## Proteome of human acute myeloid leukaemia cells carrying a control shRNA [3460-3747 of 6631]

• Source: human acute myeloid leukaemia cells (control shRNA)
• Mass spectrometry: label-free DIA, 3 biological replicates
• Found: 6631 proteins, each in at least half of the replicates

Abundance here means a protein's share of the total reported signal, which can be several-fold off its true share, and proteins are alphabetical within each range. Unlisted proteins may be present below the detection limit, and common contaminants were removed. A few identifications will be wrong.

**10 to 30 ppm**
• AAAS, Aladin [Q9NRG9]
• AAMP, Angio-associated migratory cell protein [Q13685]
• ABCB10, ATP-binding cassette sub-family B member 10, mitochondrial [Q9NRK6]
• ABHD12, Lysophosphatidylserine lipase ABHD12 [Q8N2K0]
• ABHD16A, Phosphatidylserine lipase ABHD16A [O95870]
• ABHD17B, Alpha/beta hydrolase domain-containing protein 17B [Q5VST6]
• ACSL5, Long-chain-fatty-acid--CoA ligase 5 [Q9ULC5]
• ACYP2, Acylphosphatase-2 [P14621]
• ADAT3, Probable inactive tRNA-specific adenosine deaminase-like protein 3 [Q96EY9]
• ADD3, Gamma-adducin [Q9UEY8]
• AFG2A, ATPase family gene 2 protein homolog A [Q8NB90]
• AGPAT2, 1-acyl-sn-glycerol-3-phosphate acyltransferase beta [O15120]
• ANGEL2, Protein angel homolog 2 [Q5VTE6]
• APPL1, DCC-interacting protein 13-alpha [Q9UKG1]
• ARAP1, Arf-GAP with Rho-GAP domain, ANK repeat and PH domain-containing protein 1 [Q96P48]
• ARFGAP3, ADP-ribosylation factor GTPase-activating protein 3 [Q9NP61]
• ARHGAP27, Rho GTPase-activating protein 27 [Q6ZUM4]
• ARHGEF7, Rho guanine nucleotide exchange factor 7 [Q14155]
• ARL5A, ADP-ribosylation factor-like protein 5A [Q9Y689]
• ASCC3, Activating signal cointegrator 1 complex subunit 3 [Q8N3C0]
• ASPH, Aspartyl/asparaginyl beta-hydroxylase [Q12797]
• BASP1, Brain acid soluble protein 1 [P80723]
• BCAP29, B-cell receptor-associated protein 29 [Q9UHQ4]
• BCL2L11, Bcl-2-like protein 11 [O43521]
• BORCS6, BLOC-1-related complex subunit 6 [Q96GS4]
• BORCS7, BLOC-1-related complex subunit 7 [Q96B45]
• BRAF, Serine/threonine-protein kinase B-raf [P15056]
• C11orf54, Ester hydrolase C11orf54 [Q9H0W9]
• CALB2, Calretinin [P22676]
• CAPN7, Calpain-7 [Q9Y6W3]
• CASP8, Caspase-8 [Q14790]
• CC2D1A, Coiled-coil and C2 domain-containing protein 1A [Q6P1N0]
• CCDC97, Coiled-coil domain-containing protein 97 [Q96F63]
• CCNB1, G2/mitotic-specific cyclin-B1 [P14635]
• CCNT1, Cyclin-T1 [O60563]
• CD209, CD209 antigen [Q9NNX6]
• CD2AP, CD2-associated protein [Q9Y5K6]
• CD55, Complement decay-accelerating factor [P08174]
• CDC42SE1, CDC42 small effector protein 1 [Q9NRR8]
• CDK4, Cyclin-dependent kinase 4 [P11802]
• CDS2, Phosphatidate cytidylyltransferase 2 [O95674]
• CENPE, Centromere-associated protein E [Q02224]
• CHCHD1, Small ribosomal subunit protein mS37 [Q96BP2]
• CIAO3, Cytosolic iron-sulfur assembly component 3 [Q9H6Q4]
• CISD1, CDGSH iron-sulfur domain-containing protein 1 [Q9NZ45]
• CLCC1, Chloride channel CLIC-like protein 1 [Q96S66]
• COL6A1, Collagen alpha-1(VI) chain [P12109]
• COMMD10, COMM domain-containing protein 10 [Q9Y6G5]
• COMMD3, COMM domain-containing protein 3 [Q9UBI1]
• COMMD9, COMM domain-containing protein 9 [Q9P000]
• COQ3, Ubiquinone biosynthesis O-methyltransferase, mitochondrial [Q9NZJ6]
• CPNE2, Copine-2 [Q96FN4]
• CRLF3, Cytokine receptor-like factor 3 [Q8IUI8]
• CSNK1D/CSNK1E, Casein kinase I isoform delta [P48730]
• CSNK1G2/CSNK1G1, Casein kinase I isoform gamma-2 [P78368]
• CTDP1, RNA polymerase II subunit A C-terminal domain phosphatase [Q9Y5B0]
• CTDSP1, Carboxy-terminal domain RNA polymerase II polypeptide A small phosphatase 1 [Q9GZU7]
• CYB5B, Cytochrome b5 type B [O43169]
• DAXX, Death domain-associated protein 6 [Q9UER7]
• DENND1C, DENN domain-containing protein 1C [Q8IV53]
• DHTKD1, 2-oxoadipate dehydrogenase complex component E1 [Q96HY7]
• DHX29, ATP-dependent RNA helicase DHX29 [Q7Z478]
• DPH2, 2-(3-amino-3-carboxypropyl)histidine synthase subunit 2 [Q9BQC3]
• DUSP23, Dual specificity protein phosphatase 23 [Q9BVJ7]
• DVL2, Segment polarity protein dishevelled homolog DVL-2 [O14641]
• EDEM1, ER degradation-enhancing alpha-mannosidase-like protein 1 [Q92611]
• EHBP1L1, EH domain-binding protein 1-like protein 1 [Q8N3D4]
• EIF1AD, Probable RNA-binding protein EIF1AD [Q8N9N8]
• ELAC1, Zinc phosphodiesterase ELAC protein 1 [Q9H777]
• EMC6, ER membrane protein complex subunit 6 [Q9BV81]
• ENG, Endoglin [P17813]
• ERLEC1, Endoplasmic reticulum lectin 1 [Q96DZ1]
• FAM114A2, Protein FAM114A2 [Q9NRY5]
• FAM133B, Protein FAM133B [Q5BKY9]
• FAM83H, Protein FAM83H [Q6ZRV2]
• FAM98A, Protein FAM98A [Q8NCA5]
• FARP2, FERM, ARHGEF and pleckstrin domain-containing protein 2 [O94887]
• FBXO7, F-box only protein 7 [Q9Y3I1]
• FCGR2B, Low affinity immunoglobulin gamma Fc region receptor II-b [P31994]
• FDX1, Adrenodoxin, mitochondrial [P10109]
• FKBP15, FK506-binding protein 15 [Q5T1M5]
• FLOT1, Flotillin-1 [O75955]
• FPGT, Fucose-1-phosphate guanylyltransferase [O14772]
• GAK, Cyclin-G-associated kinase [O14976]
• GEMIN6, Gem-associated protein 6 [Q8WXD5]
• GLMN, Glomulin [Q92990]
• GPALPP1, GPALPP motifs-containing protein 1 [Q8IXQ4]
• GPATCH8, G patch domain-containing protein 8 [Q9UKJ3]
• GPS2, G protein pathway suppressor 2 [Q13227]
• GPT2, Alanine aminotransferase 2 [Q8TD30]
• GTF2E2, Transcription initiation factor IIE subunit beta [P29084]
• HARS2, Histidine--tRNA ligase, mitochondrial [P49590]
• HDAC6, Protein deacetylase HDAC6 [Q9UBN7]
• HINT2, Adenosine 5'-monophosphoramidase HINT2 [Q9BX68]
• HINT3, Adenosine 5'-monophosphoramidase HINT3 [Q9NQE9]
• HLA-E, HLA class I histocompatibility antigen, alpha chain E [P13747]
• HMG20A, High mobility group protein 20A [Q9NP66]
• HSD17B7, 3-keto-steroid reductase/17-beta-hydroxysteroid dehydrogenase 7 [P56937]
• HSF1, Heat shock factor protein 1 [Q00613]
• IFRD2, Interferon-related developmental regulator 2 [Q12894]
• IKZF1, DNA-binding protein Ikaros [Q13422]
• ITGAL, Integrin alpha-L [P20701]
• ITPR1, Inositol 1,4,5-trisphosphate-gated calcium channel ITPR1 [Q14643]
• ITSN2, Intersectin-2 [Q9NZM3]
• KATNA1, Katanin p60 ATPase-containing subunit A1 [O75449]
• KDM3B, Lysine-specific demethylase 3B [Q7LBC6]
• KLF13, Krueppel-like factor 13 [Q9Y2Y9]
• LCMT1, Leucine carboxyl methyltransferase 1 [Q9UIC8]
• LDHC, L-lactate dehydrogenase C chain [P07864]
• LGALS3BP, Galectin-3-binding protein [Q08380]
• LGALS8, Galectin-8 [O00214]
• LHPP, Phospholysine phosphohistidine inorganic pyrophosphate phosphatase [Q9H008]
• LRCH4, Leucine-rich repeat and calponin homology domain-containing protein 4 [O75427]
• MAN2A1, Alpha-mannosidase 2 [Q16706]
• MAP3K20, Mitogen-activated protein kinase kinase kinase 20 [Q9NYL2]
• MARS2, Methionine--tRNA ligase, mitochondrial [Q96GW9]
• MBD3, Methyl-CpG-binding domain protein 3 [O95983]
• MBLAC2, Acyl-coenzyme A thioesterase MBLAC2 [Q68D91]
• MCEMP1, Mast cell-expressed membrane protein 1 [Q8IX19]
• MED1, Mediator of RNA polymerase II transcription subunit 1 [Q15648]
• MED15, Mediator of RNA polymerase II transcription subunit 15 [Q96RN5]
• METTL16, RNA N(6)-adenosine-methyltransferase METTL16 [Q86W50]
• MFN2, Mitofusin-2 [O95140]
• MGAT1, Alpha-1,3-mannosyl-glycoprotein 2-beta-N-acetylglucosaminyltransferase [P26572]
• MGST3, Glutathione S-transferase 3, mitochondrial [O14880]
• MIA2, Melanoma inhibitory activity protein 2 [Q96PC5]
• MIPEP, Mitochondrial intermediate peptidase [Q99797]
• MPP1, 55 kDa erythrocyte membrane protein [Q00013]
• MRPS5, Small ribosomal subunit protein uS5m [P82675]
• MTA1, Metastasis-associated protein MTA1 [Q13330]
• MTFP1, Mitochondrial fission process protein 1 [Q9UDX5]
• MTHFSD, Methenyltetrahydrofolate synthase domain-containing protein [Q2M296]
• MTIF2, Translation initiation factor IF-2, mitochondrial [P46199]
• MTMR12, Myotubularin-related protein 12 [Q9C0I1]
• MTO1, 5-taurinomethyluridine-[tRNA] synthase subunit MTO1, mitochondrial [Q9Y2Z2]
• MTPAP, Poly(A) RNA polymerase, mitochondrial [Q9NVV4]
• MYO1B, Unconventional myosin-Ib [O43795]
• NAA35, N-alpha-acetyltransferase 35, NatC auxiliary subunit [Q5VZE5]
• NACA, Nascent polypeptide-associated complex subunit alpha, muscle-specific form [E9PAV3]
• NADSYN1, Glutamine-dependent NAD(+) synthetase [Q6IA69]
• NAGK, N-acetyl-D-glucosamine kinase [Q9UJ70]
• NAV1, Neuron navigator 1 [Q8NEY1]
• NCAPG, Condensin complex subunit 3 [Q9BPX3]
• NCOR1, Nuclear receptor corepressor 1 [O75376]
• NCS1, Neuronal calcium sensor 1 [P62166]
• NDE1, Nuclear distribution protein nudE homolog 1 [Q9NXR1]
• NDUFAF1, Complex I intermediate-associated protein 30, mitochondrial [Q9Y375]
• NDUFAF7, Protein arginine methyltransferase NDUFAF7, mitochondrial [Q7L592]
• NDUFB8, NADH dehydrogenase [ubiquinone] 1 beta subcomplex subunit 8, mitochondrial [O95169]
• NDUFS6, NADH dehydrogenase [ubiquinone] iron-sulfur protein 6, mitochondrial [O75380]
• NFKB1, Nuclear factor NF-kappa-B p105 subunit [P19838]
• NFU1, NFU1 iron-sulfur cluster scaffold homolog, mitochondrial [Q9UMS0]
• NKTR, NK-tumor recognition protein [P30414]
• NPC1, NPC intracellular cholesterol transporter 1 [O15118]
• NPC2, NPC intracellular cholesterol transporter 2 [P61916]
• NSL1, Kinetochore-associated protein NSL1 homolog [Q96IY1]
• NSMCE3, Non-structural maintenance of chromosomes element 3 homolog [Q96MG7]
• NT5C3B, 7-methylguanosine phosphate-specific 5'-nucleotidase [Q969T7]
• NT5DC2, 5'-nucleotidase domain-containing protein 2 [Q9H857]
• NUDCD3, NudC domain-containing protein 3 [Q8IVD9]
• NUDT18, 8-oxo-dGDP phosphatase NUDT18 [Q6ZVK8]
• NUDT7, Peroxisomal coenzyme A diphosphatase NUDT7 [P0C024]
• NUP155, Nuclear pore complex protein Nup155 [O75694]
• NUP160, Nuclear pore complex protein Nup160 [Q12769]
• OCLN, Occludin [Q16625]
• OCRL, Inositol polyphosphate 5-phosphatase OCRL [Q01968]
• PANK4, 4'-phosphopantetheine phosphatase [Q9NVE7]
• PARP4, Protein mono-ADP-ribosyltransferase PARP4 [Q9UKK3]
• PBXIP1, Pre-B-cell leukemia transcription factor-interacting protein 1 [Q96AQ6]
• PCMTD1, Protein-L-isoaspartate O-methyltransferase domain-containing protein 1 [Q96MG8]
• PDF, Peptide deformylase, mitochondrial [Q9HBH1]
• PECAM1, Platelet endothelial cell adhesion molecule [P16284]
• PECR, Peroxisomal trans-2-enoyl-CoA reductase [Q9BY49]
• PHACTR3, Phosphatase and actin regulator 3 [Q96KR7]
• PHF23, PHD finger protein 23 [Q9BUL5]
• PHF3, PHD finger protein 3 [Q92576]
• PI4KA, Phosphatidylinositol 4-kinase alpha [P42356]
• PIGBOS1, Protein PIGBOS1 [A0A0B4J2F0]
• PIK3CB, Phosphatidylinositol 4,5-bisphosphate 3-kinase catalytic subunit beta isoform [P42338]
• PIK3R2, Phosphatidylinositol 3-kinase regulatory subunit beta [O00459]
• PIK3R4, Phosphoinositide 3-kinase regulatory subunit 4 [Q99570]
• PLCG1, 1-phosphatidylinositol 4,5-bisphosphate phosphodiesterase gamma-1 [P19174]
• POLR1B, DNA-directed RNA polymerase I subunit RPA2 [Q9H9Y6]
• POLR2G, DNA-directed RNA polymerase II subunit RPB7 [P62487]
• PPFIA1, Liprin-alpha-1 [Q13136]
• PPFIA2, Liprin-alpha-2 [O75334]
• PPM1F, Protein phosphatase 1F [P49593]
• PPP2R5E, Serine/threonine-protein phosphatase 2A 56 kDa regulatory subunit epsilon isoform [Q16537]
• PPP4R3B/PPP4R3A, Serine/threonine-protein phosphatase 4 regulatory subunit 3B [Q5MIZ7]
• PRICKLE1, Prickle-like protein 1 [Q96MT3]
• PRKRIP1, PRKR-interacting protein 1 [Q9H875]
• PRMT3, Protein arginine N-methyltransferase 3 [O60678]
• PRPSAP1, Phosphoribosyl pyrophosphate synthase-associated protein 1 [Q14558]
• PTGIS, Prostacyclin synthase [Q16647]
• PTPN9, Tyrosine-protein phosphatase non-receptor type 9 [P43378]
• PUM2, Pumilio homolog 2 [Q8TB72]
• PURA, Transcriptional activator protein Pur-alpha [Q00577]
• QRSL1, Glutamyl-tRNA(Gln) amidotransferase subunit A, mitochondrial [Q9H0R6]
• RAB19, Ras-related protein Rab-19 [A4D1S5]
• RAB4A, Ras-related protein Rab-4A [P20338]
• RAB8A, Ras-related protein Rab-8A [P61006]
• RABGAP1, Rab GTPase-activating protein 1 [Q9Y3P9]
• RABL3, Rab-like protein 3 [Q5HYI8]
• RANBP10, Ran-binding protein 10 [Q6VN20]
• RBM33, RNA-binding protein 33 [Q96EV2]
• RBM45, RNA-binding protein 45 [Q8IUH3]
• REEP6, Receptor expression-enhancing protein 6 [Q96HR9]
• RGS18, Regulator of G-protein signaling 18 [Q9NS28]
• RNF113A, E3 ubiquitin-protein ligase RNF113A [O15541]
• RNF126, E3 ubiquitin-protein ligase RNF126 [Q9BV68]
• RPIA, Ribose-5-phosphate isomerase [P49247]
• RPL37, Large ribosomal subunit protein eL37 [P61927]
• RPTOR, Regulatory-associated protein of mTOR [Q8N122]
• RRM2B, Ribonucleoside-diphosphate reductase subunit M2 B [Q7LG56]
• RWDD4, RWD domain-containing protein 4 [Q6NW29]
• SASH1, SAM and SH3 domain-containing protein 1 [O94885]
• SCAF11, Protein SCAF11 [Q99590]
• SDHAF2, Succinate dehydrogenase assembly factor 2, mitochondrial [Q9NX18]
• SEC24B, Protein transport protein Sec24B [O95487]
• SEPTIN9, Septin-9 [Q9UHD8]
• SERPINB1, Leukocyte elastase inhibitor [P30740]
• SHC1, SHC-transforming protein 1 [P29353]
• SHFL, Shiftless antiviral inhibitor of ribosomal frameshifting protein [Q9NUL5]
• SIN3A, Paired amphipathic helix protein Sin3a [Q96ST3]
• SLAIN1, SLAIN motif-containing protein 1 [Q8ND83]
• SLC29A1, Equilibrative nucleoside transporter 1 [Q99808]
• SMC3, Structural maintenance of chromosomes protein 3 [Q9UQE7]
• SNAPIN, SNARE-associated protein Snapin [O95295]
• SORL1, Sortilin-related receptor [Q92673]
• SP100, Nuclear autoantigen Sp-100 [P23497]
• SPAG5, Sperm-associated antigen 5 [Q96R06]
• STAT2, Signal transducer and activator of transcription 2 [P52630]
• STAT3, Signal transducer and activator of transcription 3 [P40763]
• STRIP1, Striatin-interacting protein 1 [Q5VSL9]
• STX16, Syntaxin-16 [O14662]
• STX5, Syntaxin-5 [Q13190]
• SUGP2, SURP and G-patch domain-containing protein 2 [Q8IX01]
• TACC1, Transforming acidic coiled-coil-containing protein 1 [O75410]
• TANK, TRAF family member-associated NF-kappa-B activator [Q92844]
• TARBP1, tRNA (guanosine(18)-2'-O)-methyltransferase TARBP1 [Q13395]
• TBC1D13, TBC1 domain family member 13 [Q9NVG8]
• TCF25, Ribosome quality control complex subunit TCF25 [Q9BQ70]
• TCIRG1, V-type proton ATPase 116 kDa subunit a 3 [Q13488]
• THEM4, Acyl-coenzyme A thioesterase THEM4 [Q5T1C6]
• THOC1, THO complex subunit 1 [Q96FV9]
• TIGAR, Fructose-2,6-bisphosphatase TIGAR [Q9NQ88]
• TIMM9, Mitochondrial import inner membrane translocase subunit Tim9 [Q9Y5J7]
• TIMMDC1, Complex I assembly factor TIMMDC1, mitochondrial [Q9NPL8]
• TLK2, Serine/threonine-protein kinase tousled-like 2 [Q86UE8]
• TM9SF1, Transmembrane 9 superfamily member 1 [O15321]
• TMEM177, Transmembrane protein 177 [Q53S58]
• TNKS1BP1, 182 kDa tankyrase-1-binding protein [Q9C0C2]
• TNPO2, Transportin-2 [O14787]
• TNS3, Tensin-3 [Q68CZ2]
• TRAPPC11, Trafficking protein particle complex subunit 11 [Q7Z392]
• TRAPPC6B, Trafficking protein particle complex subunit 6B [Q86SZ2]
• TREX1, Three-prime repair exonuclease 1 [Q9NSU2]
• TRMT10A, tRNA methyltransferase 10 homolog A [Q8TBZ6]
• TRUB1, Pseudouridylate synthase TRUB1 [Q8WWH5]
• TSEN54, tRNA-splicing endonuclease subunit Sen54 [Q7Z6J9]
• TTC1, Tetratricopeptide repeat protein 1 [Q99614]
• TTC39C, Tetratricopeptide repeat protein 39C [Q8N584]
• TUBB3, Tubulin beta-3 chain [Q13509]
• UBE2J1, Ubiquitin-conjugating enzyme E2 J1 [Q9Y385]
• URB2, Unhealthy ribosome biogenesis protein 2 homolog [Q14146]
• USP36, Ubiquitin carboxyl-terminal hydrolase 36 [Q9P275]
• UTP25, U3 small nucleolar RNA-associated protein 25 homolog [Q68CQ4]
• VIPAS39, Spermatogenesis-defective protein 39 homolog [Q9H9C1]
• VMP1, Vacuole membrane protein 1 [Q96GC9]
• VPS26C, Vacuolar protein sorting-associated protein 26C [O14972]
• VPS51, Vacuolar protein sorting-associated protein 51 homolog [Q9UID3]
• VTI1A, Vesicle transport through interaction with t-SNAREs homolog 1A [Q96AJ9]
• VTI1B, Vesicle transport through interaction with t-SNAREs homolog 1B [Q9UEU0]
• WASHC2A/WASHC2C, WASH complex subunit 2A [Q641Q2]
• WASHC4, WASH complex subunit 4 [Q2M389]
• WDR13, WD repeat-containing protein 13 [Q9H1Z4]
• WDR19, WD repeat-containing protein 19 [Q8NEZ3]
• WDR59, GATOR2 complex protein WDR59 [Q6PJI9]
• WIPI2, WD repeat domain phosphoinositide-interacting protein 2 [Q9Y4P8]
• XYLB, Xylulose kinase [O75191]
• YBX1, Y-box-binding protein 1 [P67809]
• YKT6, Synaptobrevin homolog YKT6 [O15498]
• ZBTB8OS, Protein archease [Q8IWT0]
• ZC3H7A, Zinc finger CCCH domain-containing protein 7A [Q8IWR0]
• ZFP91, E3 ubiquitin-protein ligase ZFP91 [Q96JP5]
• ZGPAT, Zinc finger CCCH-type with G patch domain-containing protein [Q8N5A5]
• ZNF511, Zinc finger protein 511 [Q8NB15]
• ZW10, Centromere/kinetochore protein zw10 homolog [O43264]